Title: Plasmodium falciparum M1AAP – Aminopeptidase N

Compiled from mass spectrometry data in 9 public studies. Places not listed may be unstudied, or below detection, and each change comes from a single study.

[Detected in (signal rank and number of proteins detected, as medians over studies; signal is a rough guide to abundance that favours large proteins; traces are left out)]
* cultured cells | #48 of 3500 (3 studies, 43 to 99)
* asexual blood stage (Plasmodium falciparum with Homo sapiens) | #81 of 5900 (1 study)
* stage V gametocytes | #57 of 2300 (1 study)
* ookinetes | #81 of 1400 (1 study)
* gametocytes | #220 of 3300 (2 studies, 54 to 380)

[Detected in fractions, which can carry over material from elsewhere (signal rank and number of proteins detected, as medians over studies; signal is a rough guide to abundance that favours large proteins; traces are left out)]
* gametocytes, 45-60% sucrose fraction | #100 of 1700 (1 study)
* gametocytes, 35-45% sucrose fraction | #110 of 1700 (1 study)
* gametocytes, 25-35% sucrose fraction | #180 of 1600 (1 study)

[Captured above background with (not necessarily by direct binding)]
* clathrin heavy chain-GFP pull-down vs untagged wild-type control pull-down — anti-GFP pull-downs from cytosol of Plasmodium falciparum 3D7-infected red blood cells — 5.8x (n=2)